Title: TG 18:1_40:7

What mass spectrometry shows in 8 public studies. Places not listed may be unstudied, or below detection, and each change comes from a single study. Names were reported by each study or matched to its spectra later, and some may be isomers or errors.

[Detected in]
blood plasma (Homo sapiens) [2 studies]
liver (Mus musculus) [2 studies]
blood serum (Homo sapiens) [1 study]
A549 cells (Homo sapiens) [1 study]
bone marrow-derived macrophages (Mus musculus) [1 study]
liver tumor (Mus musculus) [1 study]

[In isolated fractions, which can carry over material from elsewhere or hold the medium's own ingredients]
SH-SY5Y cells, endolysosomes (Homo sapiens) [1 study]

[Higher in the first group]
acetylated LDL preload vs untreated — bone marrow-derived macrophages from male C57BL/6J mice — 11x (n=4)
TLR3 ligand (48 h) vs untreated — bone marrow-derived macrophages from male C57BL/6J mice — 20x (n=4)
TLR4 ligand (48 h) vs untreated — bone marrow-derived macrophages from male C57BL/6J mice — 40x (n=4)
TLR7 ligand (48 h) vs untreated — bone marrow-derived macrophages from male C57BL/6J mice — 1.7x (n=4); this study has 5 more such comparisons
TLR3 ligand (24 h) vs untreated — bone marrow-derived macrophages differentiated in culture from C57BL/6J mice — 5.3x (n=4)
TLR4 ligand (24 h) vs untreated — bone marrow-derived macrophages differentiated in culture from C57BL/6J mice — 3.1x (n=4)
TLR3 ligand (48 h) vs untreated — bone marrow-derived macrophages differentiated in culture from C57BL/6J mice — 16x (n=4)
TLR4 ligand (48 h) vs untreated — bone marrow-derived macrophages differentiated in culture from C57BL/6J mice — 7.7x (n=4)
TLR7 ligand (48 h) vs untreated — bone marrow-derived macrophages differentiated in culture from C57BL/6J mice — 2.3x (n=4)
TLR2 ligand (48 h) vs untreated — bone marrow-derived macrophages from C57BL/6J mice — 1.6x (n=4)
TLR3 ligand (48 h) vs untreated — bone marrow-derived macrophages from C57BL/6J mice — 34x (n=4)
TLR4 ligand (48 h) vs untreated — bone marrow-derived macrophages from C57BL/6J mice — 12x (n=4)
TLR7 ligand (48 h) vs untreated — bone marrow-derived macrophages from C57BL/6J mice — 7x (n=4); this study has 2 more such comparisons
interferon-gamma vs untreated — bone marrow-derived macrophages from C57BL/6J mice, wild-type — 2.5x (n=4)
TLR3 ligand vs untreated — bone marrow-derived macrophages from C57BL/6J mice, wild-type — 13x (n=4)
TLR4 ligand vs untreated — bone marrow-derived macrophages from C57BL/6J mice, wild-type — 4x (n=4)
TLR4 ligand plus interferon-gamma vs untreated — bone marrow-derived macrophages from C57BL/6J mice, wild-type — 13x (n=4); this study has 2 more such comparisons
high fat diet vs control diet, both PBS injected — liver of adult male C57BL/6N mice — 8.3x (n=4)
chronic 10% CCl4 vs olive oil control — liver of adult male mice — 2x (n=6)